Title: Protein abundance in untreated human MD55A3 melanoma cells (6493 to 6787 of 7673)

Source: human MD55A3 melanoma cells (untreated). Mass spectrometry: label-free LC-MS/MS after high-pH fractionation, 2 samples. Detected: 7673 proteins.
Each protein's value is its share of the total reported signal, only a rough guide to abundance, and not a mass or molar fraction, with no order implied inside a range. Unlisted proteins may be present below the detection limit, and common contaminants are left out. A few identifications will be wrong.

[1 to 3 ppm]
Actin-related protein 2/3 complex subunit 1A (A0A1W2PNV4); ABCD3 [P28288]; ABHD17C [Q6PCB6]; ABHD4 [Q8TB40]; ACTN2 [P35609]; ADAM15 [Q13444]; ADAT2 [Q7Z6V5]; AEN [Q8WTP8]; AFMID [Q63HM1]; ALKBH1 [Q13686]; ANO8 [Q9HCE9]; ANTXR1 [Q9H6X2]; AP3B2 [Q13367]; APBB2 [Q92870]; ARHGAP11A [Q6P4F7]; ARHGEF26 [Q96DR7]; ARID4A [P29374]; ARL6 [Q9H0F7]; ARL8A [Q96BM9]; ARMCX4 [Q5H9R4].
ATF3 [P18847]; ATG2B [Q96BY7]; ATG4B [Q9Y4P1]; ATP9B [O43861]; ATXN7 [O15265]; BAHD1 [Q8TBE0]; BBC3 [Q9BXH1]; BBLN [Q9BUW7]; BET1 [O15155]; BMP2K [Q9NSY1]; BRMS1L [Q5PSV4]; C2CD2L [O14523]; C2orf16 [C9JG08]; CAND2 [O75155]; CAPN5 [O15484]; CARS2 [Q9HA77]; CASP9 [P55211]; CBFA2T2 [O43439]; CCDC90B [Q9GZT6]; CCDC91 [Q7Z6B0].
CCNK [O75909]; CD55 [P08174]; CDC23 [Q9UJX2]; CDC42EP1 [Q00587]; CDCA7 [Q9BWT1]; CDK8 [P49336]; CENPN [Q96H22]; CENPP [Q6IPU0]; CHKA [P35790]; CHTF8 [P0CG13]; CIB1 [Q99828]; CLIP4 [Q8N3C7]; CLOCK [O15516]; COLGALT2 [Q8IYK4]; CRTC3 [Q6UUV7]; CTH [P32929]; CTNNAL1 [Q9UBT7]; CYLD [Q9NQC7]; DAB2IP [Q5VWQ8]; DDX60 [Q8IY21].
DEDD [O75618]; DEGS1 [O15121]; DENND4A [Q7Z401]; DGKD [Q16760]; DIAPH3 [Q9NSV4]; DKK1 [O94907]; DLG4 [P78352]; DPH1 [Q9BZG8]; DPY19L3 [Q6ZPD9]; DSTYK [Q6XUX3]; DUSP14 [O95147]; DVL1/DVL1P1 [O14640]; DZIP3 [Q86Y13]; EEF2KMT [Q96G04]; EFCAB7 [A8K855]; EPB41L1 [Q9H4G0]; ESRRA [P11474]; ETNK1 [Q86U68]; EXTL1 [Q92935]; EYA4 [O95677].
F2R [P25116]; FAAP20 [Q6NZ36]; FAM118B [Q9BPY3]; FBXL20 [Q96IG2]; FBXW11 [Q9UKB1]; FEM1A [Q9BSK4]; FEM1B [Q9UK73]; FHAD1 [H0YCR1]; FUT8 [Q9BYC5]; GAB2 [Q9UQC2]; GALM [Q96C23]; GALNT7 [Q86SF2]; GDE1 [Q9NZC3]; GEM [P55040]; GPATCH2L [Q9NWQ4]; GSTT2B/GSTT2 [P0CG30]; CLN6 transmembrane ER protein (H3BNF1); HACD2 [Q6Y1H2]; HECW1 [Q76N89]; HEG1 [Q9ULI3].
HLA-DQB1 [P01920]; HMX3 [A6NHT5]; HOMER2 [Q9NSB8]; HTRA1 [Q92743]; IFIH1 [Q9BYX4]; IFIT5 [Q13325]; IFT22 [Q9H7X7]; IFT43 [Q96FT9]; INO80B [Q9C086]; INPP4A [Q96PE3]; IQSEC2 [Q5JU85]; IRAK2 [O43187]; ITIH6 [Q6UXX5]; IVNS1ABP [Q9Y6Y0]; JADE1 [Q6IE81]; JRK [O75564]; KAT2B [Q92831]; KAT6B [Q8WYB5]; KBTBD2 [Q8IY47]; KCTD2 [Q14681].
KDM6A [O15550]; KEAP1 [Q14145]; KHNYN [O15037]; KIAA0513 [O60268]; KIF3C [O14782]; KPTN [Q9Y664]; KYAT1 [Q16773]; LAMA5 [O15230]; LARP6 [Q9BRS8]; LCOR [A0A1P0AZG4]; LOX [P28300]; LTO1 [Q8WV07]; LZTR1 [Q8N653]; MAML3 [Q96JK9]; MAN2C1 [Q9NTJ4]; MAPK7 [Q13164]; MAPKAPK3 [Q16644]; MAPKBP1 [O60336]; MBTPS1 [Q14703]; MCPH1 [Q8NEM0].
METAP1D [Q6UB28]; MICAL2 [O94851]; MICU2 [Q8IYU8]; MKNK2 [Q9HBH9]; MLX [Q9UH92]; MPZ [P25189]; MTFR2 [Q6P444]; MTMR12 [Q9C0I1]; MYADM [Q96S97]; MYBL2 [P10244]; MYO9A [B2RTY4]; NAP1L5 [Q96NT1]; NCALD [P61601]; NCOA1 [Q15788]; NCS1 [P62166]; NDUFAF5 [Q5TEU4]; NELFCD [Q8IXH7]; NET1 [Q7Z628]; NFKBIB [Q15653]; NKIRAS2 [Q9NYR9].
NOVA1 [P51513]; NOVA2 [Q9UNW9]; NSMCE1 [Q8WV22]; OTUD3 [Q5T2D3]; PABIR2 [Q7Z309]; PALM [O75781]; PAPOLG [Q9BWT3]; PCGF6 [Q9BYE7]; PCMTD2 [Q9NV79]; PDE8A [O60658]; PGGHG [Q32M88]; PGM2L1 [Q6PCE3]; PGS1 [Q32NB8]; PHLDB3 [Q6NSJ2]; PHTF2 [Q8N3S3]; PIAS4 [Q8N2W9]; PLA2G15 [Q8NCC3]; PLCB2 [Q00722]; PLCD3 [Q8N3E9]; PLEKHN1 [Q494U1].
PLEKHS1 [Q5SXH7]; POLD4 [Q9HCU8]; POLE2 [P56282]; PPP1R16A [Q96I34]; PPP1R3F [Q6ZSY5]; PPP1R9A [Q9ULJ8]; PPP2R2D [Q66LE6]; PPP2R3A [Q06190]; PRDM10 [Q9NQV6]; PRKCE [Q02156]; PRMT9 [Q6P2P2]; PTEN [P60484]; PWWP2A [Q96N64]; PYROXD1 [Q8WU10]; QPRT [Q15274]; RAB2B [Q8WUD1]; RC3H2 [Q9HBD1]; RFTN1 [Q14699]; RGS17 [Q9UGC6]; RNF111 [Q6ZNA4].
RNF6 [Q9Y252]; RP2 [O75695]; RPS6KA4 [O75676]; RSAD1 [Q9HA92]; SCHIP1/IQCJ-SCHIP1 [P0DPB3]; SCRN3 [Q0VDG4]; SDR39U1 [Q9NRG7]; SEC11A/SEC11B [P67812]; SENP7 [Q9BQF6]; SHISA2 [Q6UWI4]; SHOC2 [Q9UQ13]; SIRT2 [Q8IXJ6]; SLC12A9 [Q9BXP2]; SLC16A6 [O15403]; SLC26A6 [Q9BXS9]; SLC33A1 [O00400]; SLC7A1 [P30825]; SMARCA1 [P28370]; SMCR8 [Q8TEV9]; SMPD4 [Q9NXE4].
SNAPC4 [Q5SXM2]; SNX15 [Q9NRS6]; SOCS2 [O14508]; SOCS5 [O75159]; SOX4/SOX11 [Q06945]; SPATA33 [Q96N06]; SPRTN [Q9H040]; SPRYD3 [Q8NCJ5]; SPRYD7 [Q5W111]; SPTA1 [P02549]; SVBP [Q8N300]; TAF13 [Q15543]; TAF5L [O75529]; TBPL1 [P62380]; TET3 [O43151]; TFAP2A/TFAP2B [P05549]; TFDP2 [Q14188]; TFPI2 [P48307]; THG1L [Q9NWX6]; TICAM1 [Q8IUC6].
TNFAIP1 [Q13829]; TNKS [O95271]; TP73 [O15350]; TPD52L1 [Q16890]; TPGS2 [Q68CL5]; TPRN [Q4KMQ1]; TRAF3 [Q13114]; TRAF5 [O00463]; TRAPPC11 [Q7Z392]; TRIM44 [Q96DX7]; TRIM8 [Q9BZR9]; TROAP [Q12815]; TSPYL4 [Q9UJ04]; TTC31 [Q49AM3]; TTF1 [Q15361]; TUBAL3 [A6NHL2]; TXN2 [Q99757]; UBC [F5H2Z3]; UBE2H [P62256]; UBOX5 [O94941].
ULK3 [Q6PHR2]; UNKL [Q9H9P5]; UPRT [A0A494C0H3]; USP6NL [Q92738]; VIPAS39 [Q9H9C1]; VKORC1 [Q9BQB6]; VPS13A [Q96RL7]; VPS25 [Q9BRG1]; VPS39 [Q96JC1]; VPS9D1 [Q9Y2B5]; WIPF2 [Q8TF74]; WIPI2 [Q9Y4P8]; WRAP53 [Q9BUR4]; YIPF6 [Q96EC8]; YY1AP1 [Q9H869]; ZBTB2 [Q8N680]; ZBTB24 [O43167]; ZDHHC20 [Q5W0Z9]; ZDHHC8 [Q9ULC8]; ZFP1 [Q6P2D0].
ZFYVE1 [Q9HBF4]; ZFYVE27 [Q5T4F4]; ZMIZ2 [Q8NF64]; ZNF267 [Q14586]; ZNF282 [Q9UDV7]; ZNF317 [Q96PQ6]; ZNF408 [Q9H9D4]; ZNF420 [Q8TAQ5]; ZNF446 [Q9NWS9]; ZNF639 [Q9UID6]; ZNF667 [Q5HYK9]; ZNF777 [Q9ULD5]; ZRSR2/ZRSR2P1 [Q15696]; ZSCAN21 [Q9Y5A6]; ZSCAN26 [Q16670].